## Caenorhabditis elegans fbxa-105, F-box A protein

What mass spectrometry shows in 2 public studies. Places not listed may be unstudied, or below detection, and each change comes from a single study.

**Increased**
- UV-B (60 mJ/cm2, 6 h) vs mock treatment [whole L1 larvae of Caenorhabditis elegans (wild type N2)]: 7.4-fold (n=5)
- UV-B (60 mJ/cm2, 6 h) vs mock treatment [whole L1 larvae of Caenorhabditis elegans lin-52(n771) mutants]: 8.2-fold (n=5)
- vhl-1(ok161) mutant vs wild type [young adult Caenorhabditis elegans worms]: 3.6-fold (n=3)